# Bax Apoptosis regulator BAX in Rattus norvegicus [Q63690]

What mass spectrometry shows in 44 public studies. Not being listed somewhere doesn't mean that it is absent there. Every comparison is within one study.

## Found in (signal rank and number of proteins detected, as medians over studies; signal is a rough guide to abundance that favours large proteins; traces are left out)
- oligodendrocyte precursor cells  rank 380 of 3400 (1 study)
- INS-1E cells  rank 790 of 10000 (1 study)
- cultured neuronal cells  rank 1300 of 6300 (1 study)
- NR8383 cells  rank 1400 of 6000 (1 study)
- PC12 cells  rank 960 of 2900 (2 studies, 920 to 1000)
- cardiomyocytes  rank 1100 of 4000 (1 study)
- cerebral cortex  rank 1300 of 3900 (1 study)
- cardiac fibroblasts  rank 1200 of 2800 (1 study)
- INS-1 832/13 cells  rank 1300 of 3200 (1 study)
- cerebellar white matter  rank 1600 of 4900 (1 study)
- C6 cells  rank 820 of 1300 (1 study)
- INS-1 cells  rank 1600 of 5000 (1 study)
- cortical neurons  rank 1400 of 3300 (2 studies, 850 to 1900)
- spleen  rank 1200 of 2600 (1 study)
- lung  rank 1800 of 5100 (3 studies, 1700 to 2300)
- astrocytes  rank 1600 of 3700 (1 study)
- cerebellum molecular layer  rank 1900 of 5100 (1 study)
- testis  rank 1900 of 4200 (2 studies, 1700 to 2000)
- kidney  rank 2300 of 6200 (4 studies, 2000 to 4500)
- RCS cells  rank 1900 of 3400 (1 study)
- brain  rank 2500 of 5500 (2 studies, 1900 to 3100)
- heart primordium  rank 2900 of 7200 (1 study)
- primitive heart tube  rank 2900 of 7100 (1 study)
- spinal cord  rank 2700 of 5500 (4 studies, 1600 to 4400)
- liver  rank 2300 of 3700 (7 studies, 1000 to 4400)
- R28 cells  rank 2500 of 4200 (1 study)
- hippocampus  rank 3800 of 8000 (3 studies, 3000 to 4100)
- kidney tubules  rank 3500 of 5900 (1 study)
- left ventricle  rank 3400 of 5400 (1 study)
- right atrium  rank 3600 of 5700 (1 study)
- bone marrow mesenchymal stromal cells  rank 4200 of 7300 (1 study)
- neurointermediate lobe of pituitary  rank 4300 of 7400 (2 studies, 3600 to 5100)
- left atrium  rank 3800 of 5600 (1 study)
- glomerulus  rank 4100 of 6200 (1 study)

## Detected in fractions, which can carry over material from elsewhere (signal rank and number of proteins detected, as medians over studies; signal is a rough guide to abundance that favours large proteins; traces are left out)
- INS-1E cells, cytoplasm  rank 380 of 6800 (1 study)
- INS-1E cells, nucleus  rank 1400 of 9300 (1 study)
- INS-1E cells, membranes  rank 2400 of 9300 (1 study)

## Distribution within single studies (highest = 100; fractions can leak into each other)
- fractions of INS-1E cells: cytoplasm 100, whole 34, nucleus 25, membranes 9

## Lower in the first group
- 3D spheroid culture vs 2D monolayer culture, in primary cells from DMBA-induced mammary tumours of female Wistar rats, expanded in culture: 1.6x (n=5)

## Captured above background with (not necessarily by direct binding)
- UV crosslinking vs no UV, after pacSph labelling, in streptavidin pull-downs of pacSph-labelled sphingolipid-protein complexes from Sgpl1-knockout rat Ins1E cells: 3x (n=4, technical repeats)

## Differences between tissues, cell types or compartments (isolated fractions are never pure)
- cardiac fibroblasts vs cardiomyocytes, in Rattus norvegicus: 3.6x higher (n=3)
- cytoplasm vs total lysate, in Rattus norvegicus INS-1E cells: 2.3x higher (n=3)
- membrane fraction vs total lysate, in Rattus norvegicus INS-1E cells: 4.8x lower (n=3)